Rfc5 – Replication factor C subunit 5, Mus musculus

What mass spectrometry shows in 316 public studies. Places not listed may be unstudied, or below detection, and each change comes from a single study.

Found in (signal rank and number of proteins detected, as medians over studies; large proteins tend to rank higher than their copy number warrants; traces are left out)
  N9 microglia; no. 330 of 6300 (1 study)
  NSC-34 cells; no. 370 of 6300 (1 study)
  small intestine epithelium; no. 640 of 4900 (1 study)
  MEF cells; no. 710 of 5100 (1 study)
  gastruloids; no. 840 of 5000 (1 study)
  blood progenitor cells; no. 1100 of 8300 (1 study)
  bone marrow pro/pre-B cells; no. 770 of 4200 (1 study)
  KP-1 cells; no. 740 of 3600 (1 study)
  cytotoxic T cells; no. 1000 of 6600 (5 studies, 890 to 1600)
  activated splenocytes; no. 930 of 5000 (1 study)
  lung adenocarcinoma cells; no. 1000 of 5500 (1 study)
  CD8+ T cells; no. 1100 of 6700 (12 studies, middle half 910 to 1300)
  KPK cells; no. 820 of 3700 (1 study)
  Th2 cells; no. 1200 of 7200 (2 studies, 550 to 1900)
  somites; no. 1200 of 7500 (1 study)
  mini-oocytes; no. 1100 of 6000 (1 study)
  head; no. 1100 of 5800 (1 study)
  anterior presomitic mesoderm; no. 1300 of 7500 (1 study)
  retinal progenitor cells; no. 1000 of 4700 (1 study)
  hematopoietic progenitor cells; no. 1200 of 6600 (1 study)
  mIMCD-3 cells; no. 1100 of 5100 (2 studies, 1000 to 1100)
  MutuDC cells; no. 1200 of 6400 (1 study)
  Th17 cells; no. 1000 of 4600 (2 studies, 920 to 1200)
  leukemia stem cells; no. 1200 of 6100 (2 studies, 1100 to 1300)
  pluripotent stem cells; no. 1300 of 7000 (1 study)
  neural progenitor cells; no. 1100 of 4600 (2 studies, 850 to 1300)
  T-cell blasts; no. 1000 of 4100 (1 study)
  Pfa1 embryonic fibroblasts; no. 700 of 1900 (1 study)
  bone marrow; no. 1400 of 7600 (2 studies, 1100 to 1700)
  embryonic stem cells; no. 1200 of 4900 (26 studies, middle half 950 to 1500)
  lymph node T cells; no. 1400 of 7000 (1 study)
  thymus; no. 1500 of 7800 (3 studies, 1300 to 2100)
  Ba/F3 cells; no. 1200 of 4900 (3 studies, 1000 to 1600)
  spermatocytes; no. 1400 of 7000 (1 study)
  posterior presomitic mesoderm; no. 1500 of 7400 (1 study)
  CLU177 cells; no. 1100 of 4100 (1 study)
  spermatogonia; no. 1400 of 5900 (2 studies, 1300 to 1400)
  C2C12 cells; no. 1400 of 6100 (2 studies, 1000 to 1700)
  T cells; no. 1500 of 6800 (2 studies, 1300 to 1700)
  activated B cells; no. 1600 of 7800 (2 studies, 1500 to 1700)
  E0771 cells; no. 1400 of 6000 (1 study)
  IMG microglial cells; no. 1600 of 7700 (2 studies, 1400 to 1900)
  kidney medullary cells; no. 1200 of 4200 (1 study)
  AML cells; no. 1400 of 5600 (1 study)
  embryo head; no. 1700 of 7400 (1 study)
  J774A.1 cells; no. 1500 of 5900 (1 study)
  BV-2 cells; no. 1500 of 6200 (3 studies, 1300 to 1900)
  MH22a cells; no. 1600 of 6300 (1 study)
  bone marrow monocytes; no. 1300 of 4100 (1 study)
  RAW264.7 cells (Mus musculus with Streptococcus suis); no. 1100 of 2800 (1 study)
  B16 cells; no. 1600 of 5600 (1 study)
  B16-F10 cells; no. 1800 of 7400 (1 study)
  embryonic fibroblasts; no. 1600 of 5900 (22 studies, middle half 1300 to 2300)
  pancreatic epithelial cells; no. 1500 of 5400 (1 study)
  small cell lung cancer cells; no. 1600 of 5700 (1 study)
  immortalized macrophages; no. 1500 of 4900 (1 study)
  B cells; no. 1800 of 6800 (2 studies, 1700 to 1800)
  spleen B cells; no. 1600 of 5900 (2 studies, 1600 to 1700)
  muscle satellite cells; no. 1100 of 2700 (1 study)
  cortical astrocytes; no. 1700 of 6500 (1 study)
  Neuro-2a cells; no. 1600 of 5200 (4 studies, 810 to 3300)
  LM3 cells; no. 1700 of 5800 (1 study)
  RAW264.7 cells; no. 1600 of 5300 (3 studies, 1600 to 2000)
  pre-B cells; no. 1200 of 3000 (2 studies, 1200 to 1300)
  fetal liver HSPCs; no. 1400 of 3800 (1 study)
  LLC cells; no. 1700 of 5500 (1 study)
  BMA3.1A7 cells; no. 1700 of 5500 (1 study)
  CGR8 cells; no. 1800 of 6000 (1 study)
  CD4+ T cells; no. 2000 of 7100 (7 studies, 970 to 3900)
  inhibitory forebrain neurons; no. 1500 of 3800 (1 study)
  immortalized bone marrow-derived macrophages; no. 1700 of 5100 (3 studies, 1600 to 1900)
  bone marrow neutrophils; no. 1500 of 4000 (3 studies, 920 to 2300)
  Pfa1 cells; no. 1500 of 4100 (1 study)
  neocortex; no. 1700 of 5100 (1 study)
  spleen; no. 2000 of 7000 (10 studies, middle half 1700 to 2700)
  colon epithelial cells; no. 1900 of 6200 (2 studies, 1100 to 2700)
  neural stem cells; no. 1600 of 4000 (3 studies, 980 to 1600)
  activated CD4+ T cells; no. 1800 of 4800 (1 study)
  pancreatic cancer organoids; no. 1800 of 5100 (1 study)
  fibroblasts; no. 2100 of 6400 (2 studies, 870 to 3300)
  lung neutrophils; no. 1700 of 4200 (1 study)
  spinal cord neural stem cells; no. 1900 of 5400 (1 study)
  embryo; no. 1900 of 5400 (2 studies, 1000 to 2900)
  cardiac outflow tract; no. 2100 of 6200 (1 study)
  neuroblastoma tumor; no. 2400 of 8200 (2 studies, 1900 to 2900)
  Hoxb8 progenitor cells; no. 1800 of 4800 (1 study)
  MPC3 cells; no. 1400 of 2500 (1 study)
  mammary tumor cells; no. 1400 of 2800 (2 studies)
  γδT17 cells; no. 2100 of 6100 (1 study)
  preMegE bone marrow progenitors; no. 1800 of 4200 (1 study)
  ML-1 cells; no. 2300 of 7000 (1 study)
  intestinal organoids; no. 2000 of 5300 (2 studies, 1500 to 2600)
  preCFU-E bone marrow progenitors; no. 1900 of 4400 (1 study)
  lung tumor-derived cells; no. 1200 of 1800 (1 study)
  lineage-negative bone marrow cells; no. 1800 of 4000 (1 study)
  colon (Mus musculus with Citrobacter rodentium); no. 2000 of 4700 (1 study)
  natural killer cells; no. 2000 of 4600 (2 studies, 1400 to 2600)
  activated T cells; no. 1400 of 2300 (1 study)
  primary myoblasts; no. 2100 of 5000 (2 studies, 1800 to 2400)
  tail tendon; no. 1400 of 2300 (1 study)
  spinal cord macrophages; no. 2700 of 8400 (1 study)
  NIH-3T3 cells; no. 2100 of 4900 (7 studies, 1400 to 3700)
  MIN6 cells; no. 2700 of 8300 (1 study)
  hepatoma cells; no. 2800 of 8600 (1 study)
  full-grown oocytes; no. 1900 of 3800 (2 studies, 1500 to 2300)
  preosteoclasts; no. 2300 of 5600 (1 study)
  spleen T cells; no. 1800 of 3300 (1 study)
  Hoxb8-FL cells; no. 1600 of 2600 (1 study)
  induced regulatory T cells; no. 1900 of 3800 (1 study)
  blastocyst; no. 2200 of 5100 (2 studies, 1900 to 2600)
  Hoxb8-derived neutrophils; no. 2000 of 3900 (1 study)
  round spermatids; no. 2500 of 6100 (2 studies, 2400 to 2600)
  bone marrow inflammatory monocytes; no. 2600 of 6700 (1 study)
  Hepa 1-6 cells; no. 2500 of 6100 (2 studies, 2200 to 2900)
  ovary; no. 2700 of 6900 (2 studies, 2300 to 3100)
  sciatic nerve; no. 2700 of 7100 (2 studies, 680 to 4800)
  femur; no. 2600 of 6200 (1 study)
  GT1-7 cells; no. 2000 of 3700 (1 study)
  cancer-associated fibroblasts; no. 2500 of 5500 (1 study)
  pelvis; no. 2600 of 6100 (1 study)
  iKras PDAC cells; no. 2400 of 5100 (1 study)
  jejunum; no. 2500 of 5400 (3 studies, 2200 to 3800)
  lung tumor; no. 2400 of 5000 (2 studies, 1200 to 3600)
  colon; no. 3300 of 8800 (3 studies, 2700 to 4700)
  Paneth cells; no. 2400 of 4600 (1 study)
  forearm bone; no. 2800 of 6400 (1 study)
  calvaria; no. 2400 of 4600 (1 study)
  AML12 cells; no. 2300 of 4100 (3 studies, 1800 to 2500)
  oocytes; no. 2100 of 3700 (3 studies, 900 to 2400)
  testis; no. 3300 of 8400 (3 studies, 2500 to 3600)
  blood myeloid cells; no. 2800 of 6000 (1 study)
  Paneth cells (Mus musculus with Salmonella enterica); no. 2500 of 4600 (1 study)
  small intestine; no. 2800 of 6000 (2 studies, 1900 to 3800)
  cortical neurons; no. 2700 of 5400 (3 studies, 2200 to 2800)
  naive CD8+ T cells; no. 2600 of 4700 (2 studies, 2400 to 2800)
  bone marrow-derived macrophages; no. 3000 of 6200 (7 studies, 1600 to 3500)
  calvarial osteoblasts; no. 2600 of 4800 (1 study)
  bEnd.3 cells; no. 2900 of 5300 (2 studies, 2600 to 3200)
  late 2-cell embryo; no. 2900 of 5200 (2 studies, 2400 to 3400)
  forepaw; no. 2300 of 3500 (1 study)
  kidney; no. 3600 of 8200 (3 studies, 1700 to 7000)
  microglia; no. 3300 of 7000 (5 studies, 1200 to 6700)
  skin fibroblasts; no. 3000 of 5400 (1 study)
  pancreatic cancer cells; no. 3500 of 7100 (1 study)
  late 1-cell embryo; no. 3000 of 5200 (2 studies, 2500 to 3500)
  MII oocytes; no. 3000 of 5200 (2 studies, 2800 to 3300)
  kidney glomerulus; no. 4000 of 8800 (1 study)
  intestinal epithelial cells; no. 3700 of 7300 (1 study)
  C2C12 myotubes; no. 3200 of 5400 (2 studies, 2400 to 4000)
  splenic red pulp macrophages; no. 3600 of 6400 (1 study)
  marginal zone B cells; no. 3200 of 4900 (1 study)
  splenic marginal zone B cells; no. 3200 of 4900 (1 study)
  stomach; no. 4000 of 7700 (2 studies, 3400 to 4600)
  large intestine; no. 3900 of 7300 (1 study)
  muscle stem cells; no. 3800 of 6900 (1 study)
  mast cells; no. 3800 of 6600 (1 study)
  forebrain excitatory neurons; no. 3200 of 4700 (1 study)
  spinal cord stem cell cultures; no. 3400 of 4900 (1 study)
  tenocytes; no. 3800 of 6200 (1 study)
  macrophages; no. 3600 of 5500 (2 studies, 3500 to 3700)
  glomeruli; no. 4900 of 9700 (1 study)
  kidney tubules; no. 4000 of 6600 (1 study)
  lung; no. 4400 of 7900 (7 studies, 2400 to 6100)
  gonadal white adipocytes; no. 4300 of 7600 (1 study)
  paw skin; no. 4200 of 6900 (2 studies, 3900 to 4500)
  retina; no. 4500 of 7300 (3 studies, 3600 to 4600)
  ileum; no. 4100 of 6100 (1 study)
  podocytes; no. 4500 of 7400 (1 study)
  thoracic aorta; no. 4700 of 7900 (1 study)
  hepatocytes; no. 4700 of 7700 (2 studies, 4500 to 5000)
  hippocampal neurons; no. 4600 of 7300 (2 studies, 4400 to 4900)
  intestine; no. 4800 of 8000 (1 study)
  liver; no. 4700 of 7200 (11 studies, middle half 3700 to 5000)
  visceral adipose tissue; no. 5100 of 8700 (1 study)
  cultured microglia; no. 4600 of 7000 (1 study)
  brown adipose tissue; no. 4900 of 7900 (1 study)
  peritoneal macrophages; no. 4600 of 6800 (1 study)
  subcutaneous adipose tissue; no. 5200 of 8700 (1 study)
  brain; no. 4600 of 6700 (2 studies, 3800 to 5500)
  hippocampus; no. 4800 of 6800 (1 study)
  primary neurons; no. 6100 of 9200 (1 study)

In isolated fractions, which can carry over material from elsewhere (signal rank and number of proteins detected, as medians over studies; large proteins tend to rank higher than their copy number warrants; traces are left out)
  pluripotent stem cells, chromatin; no. 660 of 5600 (1 study)
  embryonic stem cells, nuclear extract; no. 520 of 3200 (2 studies, 430 to 610)
  C2C12 cells, nucleus; no. 700 of 5800 (1 study)
  embryonic stem cells, nucleus; no. 720 of 5400 (2 studies, 660 to 770)
  embryonic stem cells, chromatin; no. 640 of 3900 (4 studies, 530 to 1200)
  C2C12 cells, cytoplasm; no. 930 of 6900 (1 study)
  early differentiated embryonic stem cells, chromatin; no. 720 of 4200 (1 study)
  stem cells, chromatin; no. 770 of 4300 (1 study)
  epiblast stem cells, chromatin; no. 760 of 4000 (1 study)
  J774 macrophages, light membranes; no. 820 of 3100 (1 study)
  embryonic stem cells, mitotic chromosomes; no. 880 of 3100 (1 study)
  bone marrow, cytoplasm; no. 1400 of 7300 (1 study)
  embryonic stem cells, cytosol; no. 950 of 3300 (1 study)
  bone marrow, membranes; no. 2600 of 8900 (1 study)

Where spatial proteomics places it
  nucleus; kidney, liver

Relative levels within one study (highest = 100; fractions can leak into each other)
  thymus 100, spleen 41
  BV-2 cells 100, microglia 44, cultured microglia 11
  bone marrow 100, small intestine 83, spleen 75, large intestine 21, down to gonadal adipose tissue 8
  fractions of 4T1 cells: blebbisomes 100, large extracellular vesicles 89, small extracellular vesicles 85, 2800 g pellet 39

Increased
  anti-CD40 + IL-4 (40 h) vs naive [B cells purified from lymph nodes of adult C57BL/6 mice]: 2× (n=3)
  anti-IgM (40 h) vs naive [B cells purified from lymph nodes of adult C57BL/6 mice]: 2.7× (n=3)
  anti-IgM + anti-CD40 (40 h) vs naive [B cells purified from lymph nodes of adult C57BL/6 mice]: 2.7× (n=3)
  anti-IgM + anti-CD40 + IL-4 (40 h) vs naive [B cells purified from lymph nodes of adult C57BL/6 mice]: 2.4× (n=3)
  anti-IgM + IL-4 (40 h) vs naive [B cells purified from lymph nodes of adult C57BL/6 mice]: 2.2× (n=3)
  blastocyst vs full-grown oocyte [blastocysts from C57BL/6J female x PWK/PhJ male mice, cultured in vitro from 8-cell embryos vs full-grown oocytes of C57BL/6J female mice]: 2.9× (n=2)
  CD3/CD28 stimulation for 48 h vs not stimulated, Foxk1 knockout [CD8+ T cells from wild-type mice]: 3× (n=4)
  DSS colitis day 10 vs healthy [decellularized extracellular matrix of colon from mice]: 1.6× (n=5)
  wild-type C. rodentium-attached cells (6 dpi) vs uninfected [EpCAM+ colonic epithelial cells sorted from distal colon of C57BL/6 mice]: 1.3× (n=3)
  CRM12 C. rodentium-attached cells (6 dpi) vs uninfected [EpCAM+ colonic epithelial cells sorted from distal colon of C57BL/6 mice]: 1.3× (n=3)
  day 3 vs day 0 of reprogramming, wild-type [mouse embryonic fibroblasts and early iPSC colonies during reprogramming with Yamanaka factors]: 1.5× (n=3)
  day 3 vs day 0 of reprogramming, CYLD-deficient [mouse embryonic fibroblasts and early iPSC colonies during reprogramming with Yamanaka factors]: 1.5× (n=3)
  wild-type Citrobacter rodentium infection vs uninfected [intestinal epithelial cells isolated from the colon of mice]: 1.6× (n=2)
  CCl4 vs olive oil control [liver of male C57BL/6 mice]: 1.5× (n=3)
  4F mini-oocytes (day 21) vs in vivo fully grown oocytes [oocyte-like cells (mini-oocytes) induced in culture from mouse embryonic stem cells vs fully grown oocytes collected from ovaries of mice]: 1.9× (n=3)
  8F mini-oocytes (day 21) vs in vivo fully grown oocytes [oocyte-like cells (mini-oocytes) induced in culture from mouse embryonic stem cells vs fully grown oocytes collected from ovaries of mice]: 1.6× (n=3)
  24 h activation with anti-CD3/CD28 vs resting, young mice [naive CD4+ T cells purified from spleens of mice]: 3× (n=3)
  valinomycin with oleic acid vs valinomycin alone [mouse NIH-3T3 fibroblasts]: quantified only in Valinomycin + oleic acid (n=3)
  14-week-old vs 4-week-old females [sciatic nerve of C57BL/6J mice]: 2.5× (n=3)
  spared nerve injury vs sham surgery, 14 days after [sciatic nerve of 4-week-old female mice]: 1.6× (n=5)
  spared nerve injury vs sham surgery, 14 days after [sciatic nerve of 4-week-old male mice]: 2× (n=6)
  activated (CD11a-positive) vs control (CD11a-negative) CD4+ T cells, in wild-type mice [flow-sorted splenic CD4+ T cells from Plasmodium chabaudi-infected mice at day 6 of infection]: 2.2× (n=3)
  activated (CD11a-positive) vs control (CD11a-negative) CD4+ T cells, in P2rx7 knockout mice [flow-sorted splenic CD4+ T cells from Plasmodium chabaudi-infected mice at day 6 of infection]: 2× (n=3)

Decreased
  Compound 27 Elovl1 inhibitor (5 days) vs vehicle [cytoplasmic fraction of bone marrow cells from INR leukemic mice co-cultured with bone marrow endothelial cells]: 1.7× (n=3)
  leukemia with heterozygous mutant IL7R vs control pro/pre-B cells [sorted CD45-intermediate B220-intermediate IgM-negative pro- and pre-B cell precursors from bone marrow of mice]: 1.7× (n=3)
  differentiated enterocyte-like state (Wnt inhibition with IWP-2) vs crypt-like state (Wnt stimulation with CHIR99021) [mini-gut organoids grown from mouse Lgr5+ intestinal stem cells in Matrigel]: 3.1× (n=3)
  differentiated (Wnt inhibition, IWP-2) vs crypt-like (Wnt stimulation, CHIR99021) [mini-gut organoids grown in Matrigel from mouse Lgr5+ intestinal stem cells]: 3.2× (n=3)
  4 weeks vs 1 week of age [kidney of C57BL/6J mice]: 2.6× (n=10)
  NPLC0393 vs no NPLC0393, both with CCl4 [liver of male C57BL/6 mice]: 1.6× (n=3)
  IL-4 vs untreated [cultured primary mouse mast cells]: 1.8× (n=4)
  IgE and IL-4 vs untreated [cultured primary mouse mast cells]: 1.7× (n=4)
  IgE and IL-33 vs untreated [cultured primary mouse mast cells]: 1.5× (n=4)
  IL-4 and IL-33 vs untreated [cultured primary mouse mast cells]: 1.9× (n=4)
  IgE, IL-4 and IL-33 vs untreated [cultured primary mouse mast cells]: 1.9× (n=4)
  osmotic stress (sucrose 450 mosm/L, 24 h) vs control medium, both mock transfected [mouse embryonic fibroblast (MEF) cells]: 1.5× (n=5)
  osmotic stress (sucrose 450 mosm/L, 24 h) vs control medium, both Bpgm knockdown [mouse embryonic fibroblast (MEF) cells]: 1.5× (n=5)
  E15.5 vs E14 [neocortex lysate of CD-1 mice]: 1.7× (n=3)
  valinomycin vs vehicle [mouse NIH-3T3 fibroblasts]: quantified only in DMSO control (n=3)
  postnatal day 15 vs day 10 [oocytes isolated from mouse ovaries]: 2× (n=6)
  IFN-γ activation vs resting [phagosomes isolated from RAW264.7 mouse macrophages]: 2.6× (n=3)
  4 weeks vs 1 week of age [spleen of C57BL/6J mice]: 1.8× (n=10)

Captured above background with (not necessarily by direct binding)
  ATG7(1) pull-down vs empty vector pull-down [anti-FLAG pull-downs from Atg7 knockout mouse embryonic fibroblasts]: 2.1× (n=3)
  EdU pulse vs DMSO control, harvested immediately [streptavidin pull-downs of EdU-labelled DNA-bound proteins from murine polyomavirus-infected C57 mouse embryonic fibroblasts]: 52× (n=5)
  FLAG-Eif4a2 PTC pull-down vs empty FLAG vector [anti-FLAG pull-downs from Eif4a2-knockout mouse embryonic stem cells]: 2.4× (n=3)
  Biotin-pd7SK pull-down vs scrambled Biotin-scr control [streptavidin pull-downs with biotinylated RNA oligonucleotides from lysate of mouse NSC-34 cells]: 21× (n=3)
  double-stranded ISD vs single-stranded ISD DNA [nucleic acid affinity pull-downs from lysates of mouse RAW 264.7 macrophages]: 9.2× (n=4)
  RNA:ISD hybrid vs single-stranded ISD DNA [nucleic acid affinity pull-downs from lysates of mouse RAW 264.7 macrophages]: 8.7× (n=4)

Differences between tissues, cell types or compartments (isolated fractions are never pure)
  brain capillary fraction vs whole brain lysate [Mus musculus]: 2.7× higher (n=4)
  kidney vs liver, ZT7 [Mus musculus nuclear extract]: 1.7× lower (n=3)
  nucleus vs whole cell input [mouse neural stem cells]: 1.5× higher (n=4)
  TIS vs parental cell lysate [Mus musculus T-cell blasts]: 9.5× lower (n=3)
  exosomes vs parental cell lysate [Mus musculus T-cell blasts]: 6.3× lower (n=3)
  TIS vs parental cell lysate [Mus musculus T-cell blasts]: 4.7× lower (n=3)
  exosomes vs parental cell lysate [Mus musculus T-cell blasts]: 6.7× lower (n=3)
  thymus vs spleen [Mus musculus]: 2.1× higher (n=3)